== TNF-treated versus untreated human lung microvascular endothelial cells at 24 hours ==

Primary human lung microvascular endothelial cells were exposed to tumour necrosis factor (TNF) for 24 hours and compared with untreated cells. Here TNF serves as a reference inflammatory stimulus in a study of catecholamine-induced endothelial dysfunction. TNF signals through its receptors to activate NF-κB, which drives expression of adhesion molecules, antioxidant enzymes and antigen-presentation machinery in endothelium.

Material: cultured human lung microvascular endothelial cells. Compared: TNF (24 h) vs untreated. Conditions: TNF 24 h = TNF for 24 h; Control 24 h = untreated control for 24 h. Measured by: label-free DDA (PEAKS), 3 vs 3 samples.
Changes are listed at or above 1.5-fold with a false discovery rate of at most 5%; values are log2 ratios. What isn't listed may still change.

Of 4584 proteins compared, 36 were higher and 9 lower in “TNF 24 h” than in “Control 24 h”.

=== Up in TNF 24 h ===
- Cationic amino acid transporter 2 (SLC7A2)  +3.7, 3/3 agree
- Intercellular adhesion molecule 1 (ICAM1)  +3.7, 3/3 agree
- Tissue factor pathway inhibitor 2 (TFPI2)  +3.2, 3/3 agree
- Transcription factor RelB (RELB)  +2.8, 3/3 agree
- Superoxide dismutase [Mn], mitochondrial (SOD2)  +2.5, 3/3 agree
- Vascular cell adhesion protein 1 (VCAM1)  +2.5, 3/3 agree
- Cathepsin S (CTSS)  +1.8, 3/3 agree
- MAM domain-containing protein 2 (MAMDC2)  +1.8, 3/3 agree
- Tapasin (TAPBP)  +1.7, 3/3 agree
- Nuclear factor NF-kappa-B p100 subunit (NFKB2)  +1.7, 3/3 agree
- Poly(A) RNA polymerase, mitochondrial (MTPAP)  +1.4, 3/3 agree
- Transmembrane protein 132A (TMEM132A)  +1.4, 3/3 agree
- HLA class I histocompatibility antigen, B alpha chain (HLA-B)  +1.4, 3/3 agree
- Ubiquitin D (UBD)  +1.3, 3/3 agree
- TNFAIP3-interacting protein 1 (TNIP1)  +1.3, 3/3 agree
- Nuclear pore complex protein Nup50 (NUP50)  +1.2, 3/3 agree
- Trafficking protein particle complex subunit 3 (TRAPPC3)  +1.2, 3/3 agree
- Antigen peptide transporter 2 (TAP2)  +1.2, 3/3 agree
- Collagen triple helix repeat-containing protein 1 (CTHRC1)  +1.2, 3/3 agree
- Tumor necrosis factor alpha-induced protein 2 (TNFAIP2)  +1.2, 3/3 agree
- Solute carrier family 2, facilitated glucose transporter member 6 (SLC2A6)  +1.2, 3/3 agree
- HLA class I histocompatibility antigen, A alpha chain (HLA-A)  +1.1, 3/3 agree
- Galectin-9 (LGALS9)  +1.1, 3/3 agree
- Asparagine synthetase [glutamine-hydrolyzing] (ASNS)  +1.1, 3/3 agree
- Selenoprotein M (SELENOM)  +1.1, 3/3 agree
- Interferon-stimulated gene 20 kDa protein (ISG20)  +1.1, 3/3 agree
- Protein Niban 1 (NIBAN1)  +1.1, 3/3 agree
- Endothelial cell-specific molecule 1 (ESM1)  +1.0, 3/3 agree
- Ubiquitin-conjugating enzyme E2 variant 2 (UBE2V2)  +1.0, 3/3 agree
- Small glutamine-rich tetratricopeptide repeat-containing protein beta (SGTB)  +0.9, 3/3 agree
- Contactin-associated protein 1 (CNTNAP1)  +0.9, 3/3 agree
- Proteasome activator complex subunit 2 (PSME2)  +0.8, 3/3 agree
- Protein jagged-1 (JAG1)  +0.8, 3/3 agree
- Scaffold attachment factor B1 (SAFB)  +0.8, 3/3 agree
- PHD finger-like domain-containing protein 5A (PHF5A)  +0.7, 3/3 agree
- Lysyl oxidase homolog 2 (LOXL2)  +0.7, 3/3 agree

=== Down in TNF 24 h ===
- Exosome complex component RRP40 (EXOSC3)  -3.1, 3/3 agree
- Solute carrier organic anion transporter family member 2A1 (SLCO2A1)  -1.2, 3/3 agree
- Myosin light chain 6B (MYL6B)  -1.1, 3/3 agree
- C-type lectin domain family 14 member A (CLEC14A)  -1.0, 3/3 agree
- Regulator of cell cycle RGCC (RGCC)  -0.9, 3/3 agree
- DnaJ homolog subfamily B member 4 (DNAJB4)  -0.9, 3/3 agree
- Endoglin (ENG)  -0.8, 3/3 agree
- Major prion protein (PRNP)  -0.7, 3/3 agree
- Histone H2B type 1-K (H2BC12)  -0.6, 3/3 agree

The increases form a coherent NF-κB programme: the adhesion molecules ICAM1 and VCAM1, the NF-κB subunits RELB and NFKB2, the feedback regulator TNIP1, TNFAIP2, and mitochondrial superoxide dismutase SOD2. MHC class I chains (HLA-A, HLA-B), tapasin, TAP2 and ubiquitin D point to enhanced antigen presentation. Endothelial proteins such as endoglin, CLEC14A and SLCO2A1 are lower, in line with the loss of quiescent endothelial features under inflammatory activation.